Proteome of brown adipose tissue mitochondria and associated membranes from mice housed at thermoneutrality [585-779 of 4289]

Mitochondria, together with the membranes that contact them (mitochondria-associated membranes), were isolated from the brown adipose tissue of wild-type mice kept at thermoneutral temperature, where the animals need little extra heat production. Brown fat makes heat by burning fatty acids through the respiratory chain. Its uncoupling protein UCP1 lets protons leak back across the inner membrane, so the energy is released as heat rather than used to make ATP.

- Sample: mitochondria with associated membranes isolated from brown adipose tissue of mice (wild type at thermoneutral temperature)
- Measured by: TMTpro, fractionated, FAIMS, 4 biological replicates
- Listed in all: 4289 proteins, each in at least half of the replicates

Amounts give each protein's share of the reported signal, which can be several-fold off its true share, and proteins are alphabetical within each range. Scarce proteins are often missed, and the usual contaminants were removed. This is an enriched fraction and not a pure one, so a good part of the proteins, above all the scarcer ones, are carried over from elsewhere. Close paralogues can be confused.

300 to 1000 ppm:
gene name	accession	protein
Abcb7	Q61102	Iron-sulfur clusters transporter ABCB7, mitochondrial
Abcd2	Q61285	ATP-binding cassette sub-family D member 2
Actr3	Q99JY9	Actin-related protein 3
Akap1	O08715	A-kinase anchor protein 1, mitochondrial
Akr7a2	Q8CG76	Aflatoxin B1 aldehyde reductase member 2
Aldoc	P05063	Fructose-bisphosphate aldolase C
Anxa11	P97384	Annexin A11
Apoh	Q01339	Beta-2-glycoprotein 1
Arhgdia	Q99PT1	Rho GDP-dissociation inhibitor 1
Atp1b1	P14094	Sodium/potassium-transporting ATPase subunit beta-1
Bsg	P18572	Basigin
C1qbp	Q8R5L1	Isoform of O35658, Complement component 1 Q subcomponent-binding protein, mitochondrial
Ca3	P16015	Carbonic anhydrase 3
Cap1	P40124	Adenylyl cyclase-associated protein 1
Capzb	P47757	F-actin-capping protein subunit beta
Cbr4	Q91VT4	3-oxoacyl-[acyl-carrier-protein] reductase
Ccdc90b	Q8C3X2	Coiled-coil domain-containing protein 90B, mitochondrial
Cct2	P80314	T-complex protein 1 subunit beta
Chchd6	Q91VN4	MICOS complex subunit Mic25
Ckmt2	Q6P8J7	Creatine kinase S-type, mitochondrial
Coasy	Q9DBL7	Bifunctional coenzyme A synthase
Col1a1	P11087	Collagen alpha-1(I) chain
Col6a2	Q02788	Collagen alpha-2(VI) chain
Coq3	Q8BMS4	Ubiquinone biosynthesis O-methyltransferase, mitochondrial
Dcn	P28654	Decorin
Ddost	O54734	Dolichyl-diphosphooligosaccharide--protein glycosyltransferase 48 kDa subunit
Dhrs7b	Q99J47	Dehydrogenase/reductase SDR family member 7B
Dpysl2	O08553	Dihydropyrimidinase-related protein 2
Dysf	A0A0N4SVX9	Isoform of Q9ESD7, Dysferlin
Ehhadh	Q9DBM2	Peroxisomal bifunctional enzyme
Eif4a1	P60843	Eukaryotic initiation factor 4A-I
Eif4a2	P10630	Eukaryotic initiation factor 4A-II
Fars2	Q99M01	Phenylalanine--tRNA ligase, mitochondrial
Flad1	Q8R123	FAD synthase
Gnpat	P98192	Dihydroxyacetone phosphate acyltransferase
Grhpr	Q91Z53	Glyoxylate reductase/hydroxypyruvate reductase
Hnrnpa3	Q8BG05	Heterogeneous nuclear ribonucleoprotein A3
Hnrnpdl	Q9Z130	Heterogeneous nuclear ribonucleoprotein D-like
Hsd17b12	O70503	Very-long-chain 3-oxoacyl-CoA reductase
Iscu	Q9D7P6	Iron-sulfur cluster assembly enzyme ISCU
Isoc2a	P85094	Isochorismatase domain-containing protein 2A
Lactb	Q9EP89	Serine beta-lactamase-like protein LACTB, mitochondrial
Lasp1	Q61792	LIM and SH3 domain protein 1
Lipt1	Q8VCM4	Lipoyl amidotransferase LIPT1, mitochondrial
Matr3	Q8K310	Matrin-3
Mcpt4	Q3UN88	Isoform of P21812, Mast cell protease 4
Mgst1	Q91VS7	Microsomal glutathione S-transferase 1
Mpp1	P70290	55 kDa erythrocyte membrane protein
Mpz	P27573	Myelin protein P0
Mrpl12	Q9DB15	Large ribosomal subunit protein bL12m
Mrpl16	Q99N93	Large ribosomal subunit protein uL16m
Mrpl38	Q8K2M0	Large ribosomal subunit protein mL38
Mrpl39	Q9JKF7	Large ribosomal subunit protein mL39
Mrpl54	Q9CPW3	Large ribosomal subunit protein mL54
Mrps23	Q8VE22	Small ribosomal subunit protein mS23
Mrps35	Q8BJZ4	Small ribosomal subunit protein mS35
Mrps9	Q9D7N3	Small ribosomal subunit protein uS9m
Mrs2	Q5NCE8	Magnesium transporter MRS2 homolog, mitochondrial
Mtco1	P00397	Cytochrome c oxidase subunit 1
Mtfr1l	Q9CWE0	Mitochondrial fission regulator 1-like
Mtnd1	P03888	NADH-ubiquinone oxidoreductase chain 1
Myh7	Q91Z83	Myosin-7
Myl3	P09542	Myosin light chain 3
Myl9	Q9CQ19	Myosin regulatory light polypeptide 9
Nadk2	Q8C5H8	NAD kinase 2, mitochondrial
Naxd	Q9CZ42	ATP-dependent (S)-NAD(P)H-hydrate dehydratase
Ndufaf7	Q9CWG8	Protein arginine methyltransferase NDUFAF7, mitochondrial
Nfu1	Q9QZ23	NFU1 iron-sulfur cluster scaffold homolog, mitochondrial
Nit1	Q8VDK1	Deaminated glutathione amidase
Nlrx1	Q3TL44	NLR family member X1
Nono	Q99K48	Non-POU domain-containing octamer-binding protein
Pck1	Q9Z2V4	Phosphoenolpyruvate carboxykinase, cytosolic [GTP]
Pisd	Q8BSF4	Phosphatidylserine decarboxylase proenzyme, mitochondrial
Pls3	Q99K51	Plastin-3
Psmd3	P14685	26S proteasome non-ATPase regulatory subunit 3
Rab8a	P55258	Ras-related protein Rab-8A
Rhot1	Q8BG51	Mitochondrial Rho GTPase 1
Rmdn1	Q9DCV4	Regulator of microtubule dynamics protein 1
Rpl12	P35979	Large ribosomal subunit protein uL11
Rpl13a	P19253	Large ribosomal subunit protein uL13
Rpl21	O09167	Large ribosomal subunit protein eL21
Rpl23a	P62751	Large ribosomal subunit protein uL23
Rpl35a	O55142	Large ribosomal subunit protein eL33
Rplp2	P99027	Large ribosomal subunit protein P2
Rpn2	Q9DBG6	Dolichyl-diphosphooligosaccharide--protein glycosyltransferase subunit 2
Rps10	P63325	Small ribosomal subunit protein eS10
Rps27a	P62983	Ubiquitin-ribosomal protein eS31 fusion protein
Rps6	P62754	Small ribosomal subunit protein eS6
Rps7	P62082	Small ribosomal subunit protein eS7
Rtcb	Q99LF4	RNA-splicing ligase RtcB homolog
Scpep1	Q920A5	Retinoid-inducible serine carboxypeptidase
Sdhd	Q9CXV1	Succinate dehydrogenase [ubiquinone] cytochrome b small subunit, mitochondrial
Sfxn5	Q925N0	Sideroflexin-5
Slc25a51	Q5HZI9	Mitochondrial nicotinamide adenine dinucleotide transporter SLC25A51
Slc27a1	Q60714	Long-chain fatty acid transport protein 1
Smc1a	Q9CU62	Structural maintenance of chromosomes protein 1A
Sorbs1	Q62417	Sorbin and SH3 domain-containing protein 1
Sqor	Q9R112	Sulfide:quinone oxidoreductase, mitochondrial
Supt16h	Q920B9	FACT complex subunit SPT16
Taldo1	Q93092	Transaldolase
Thbs1	P35441	Thrombospondin-1
Tjp1	B9EHJ3	Isoform of P39447, Tight junction protein ZO-1
Tnni2	P13412	Troponin I, fast skeletal muscle
Tnnt3	Q9QZ47	Troponin T, fast skeletal muscle
Tomm40	Q9QYA2	Mitochondrial import receptor subunit TOM40 homolog
Tpr	F6ZDS4	Nucleoprotein TPR
Trnt1	Q8K1J6	CCA tRNA nucleotidyltransferase 1, mitochondrial
Tst	P52196	Thiosulfate sulfurtransferase
Tubb2b	Q9CWF2	Tubulin beta-2B chain
Ucp3	P56501	Putative mitochondrial transporter UCP3
Uqcc1	Q9CWU6	Ubiquinol-cytochrome c reductase complex assembly factor 1
Wdr1	O88342	WD repeat-containing protein 1
Yme1l1	O88967	ATP-dependent zinc metalloprotease YME1L1
Ywhaz	P63101	14-3-3 protein zeta/delta

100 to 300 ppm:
gene name	accession	protein
Aars2	Q14CH7	Alanine--tRNA ligase, mitochondrial
Ablim1	Q8K4G5	Actin-binding LIM protein 1
Aco1	P28271	Cytoplasmic aconitate hydratase
Acot11	Q8VHQ9	Acyl-coenzyme A thioesterase 11
Add1	Q9QYC0	Alpha-adducin
Aifm2	Q8BUE4	Ferroptosis suppressor protein 1
Ap2a1	P17426	AP-2 complex subunit alpha-1
Apoa1	Q00623	Apolipoprotein A-I
Atp5mc2	P56383	ATP synthase F(0) complex subunit C2, mitochondrial
Banf1	O54962	Barrier-to-autointegration factor
Bola3	Q8CEI1	BolA-like protein 3
Cars2	Q8BYM8	Probable cysteine--tRNA ligase, mitochondrial
Cct4	P80315	T-complex protein 1 subunit delta
Cct6a	P80317	T-complex protein 1 subunit zeta
Coro1b	Q9WUM3	Coronin-1B
Cpt1a	P97742	Carnitine O-palmitoyltransferase 1, liver isoform
Cspg4	Q8VHY0	Chondroitin sulfate proteoglycan 4
Ctsz	Q9WUU7	Cathepsin Z
Dars1	Q922B2	Aspartate--tRNA ligase, cytoplasmic
Dhx30	Q99PU8	ATP-dependent RNA helicase DHX30
Dnajc19	Q9CQV7	Mitochondrial import inner membrane translocase subunit TIM14
Dnm2	P39054	Dynamin-2
Epb42	P49222	Protein 4.2
Erlin2	Q8BFZ9	Erlin-2
Ezr	P26040	Ezrin
Fermt2	Q8CIB5	Fermitin family homolog 2
Fkbp4	P30416	Peptidyl-prolyl cis-trans isomerase FKBP4
Gatb	Q99JT1	Glutamyl-tRNA(Gln) amidotransferase subunit B, mitochondrial
Gcn1	E9PVA8	Stalled ribosome sensor GCN1
Glul	P15105	Glutamine synthetase
Gna13	P27601	Guanine nucleotide-binding protein subunit alpha-13
Golgb1	E9PVZ8	Golgi autoantigen, golgin subfamily b, macrogolgin 1
Gstz1	Q9WVL0	Maleylacetoacetate isomerase
H6pd	Q8CFX1	GDH/6PGL endoplasmic bifunctional protein
Hdhd5	Q91WM2	Haloacid dehalogenase-like hydrolase domain-containing 5
Hnrnpc	Q9Z204	Heterogeneous nuclear ribonucleoproteins C1/C2
Hsph1	Q61699	Heat shock protein 105 kDa
Isca2	Q9DCB8	Iron-sulfur cluster assembly 2 homolog, mitochondrial
Kif5b	Q61768	Kinesin-1 heavy chain
Kpnb1	P70168	Importin subunit beta-1
Mocs1	Q5RKZ7	Molybdenum cofactor biosynthesis protein 1
Mpst	Q99J99	3-mercaptopyruvate sulfurtransferase
Mrpl17	Q9D8P4	Large ribosomal subunit protein bL17m
Mrpl19	Q9D338	Large ribosomal subunit protein bL19m
Mrpl24	Q9CQ06	Large ribosomal subunit protein uL24m
Mrpl44	Q9CY73	Large ribosomal subunit protein mL44
Mrps16	Q9CPX7	Small ribosomal subunit protein bS16m
Msrb2	Q78J03	Methionine-R-sulfoxide reductase B2, mitochondrial
Mtpap	Q9D0D3	Poly(A) RNA polymerase, mitochondrial
Myl6	Q60605	Myosin light polypeptide 6
Nckap1	P28660	Nck-associated protein 1
Nnt	Q61941	NAD(P) transhydrogenase, mitochondrial
Nudt12	Q9DCN1	NAD-capped RNA hydrolase NUDT12
Pa2g4	P50580	Proliferation-associated protein 2G4
Pcbp2	Q61990	Poly(rC)-binding protein 2
Pcyox1	Q9CQF9	Prenylcysteine oxidase 1
Phyh	O35386	Phytanoyl-CoA dioxygenase, peroxisomal
Pi4ka	E9Q3L2	Phosphatidylinositol 4-kinase alpha
Prdx4	O08807	Peroxiredoxin-4
Prdx6	Q6GT24	Isoform of O08709, Peroxiredoxin-6
Prelp	Q9JK53	Prolargin
Qrsl1	Q9CZN8	Glutamyl-tRNA(Gln) amidotransferase subunit A, mitochondrial
Rmnd1	Q8CI78	Required for meiotic nuclear division protein 1 homolog
Rpl17	Q9CPR4	Large ribosomal subunit protein uL22
Rpl18	P35980	Large ribosomal subunit protein eL18
Rpl34	Q9D1R9	Large ribosomal subunit protein eL34
Rps8	P62242	Small ribosomal subunit protein eS8
Ruvbl1	P60122	RuvB-like 1
Scarb2	O35114	Lysosome membrane protein 2
Septin2	P42208	Septin-2
Septin7	O55131	Septin-7
Serbp1	Q9CY58	SERPINE1 mRNA-binding protein 1
Surf1	P09925	Surfeit locus protein 1
Tcp1	P11983	T-complex protein 1 subunit alpha
Tmed2	Q9R0Q3	Transmembrane emp24 domain-containing protein 2
Top1	Q04750	DNA topoisomerase 1
Trmt10c	Q3UFY8	tRNA methyltransferase 10 homolog C
Trmu	Q9DAT5	Mitochondrial tRNA-specific 2-thiouridylase 1
Uqcr10	Q8R1I1	Cytochrome b-c1 complex subunit 9
Vat1	Q62465	Synaptic vesicle membrane protein VAT-1 homolog
Wars1	P32921	Tryptophan--tRNA ligase, cytoplasmic